Title: Neurospora crassa NCU00880 (Phospholipase A-2-activating protein)

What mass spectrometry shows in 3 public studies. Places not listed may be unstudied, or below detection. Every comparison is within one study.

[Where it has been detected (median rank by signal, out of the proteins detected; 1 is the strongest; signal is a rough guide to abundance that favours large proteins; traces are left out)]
- conidia; no. 740 of 3600 (1 study)
- mycelium; no. 930 of 3600 (1 study)
- cultured cells; no. 1100 of 3200 (2 studies, 990 to 1200)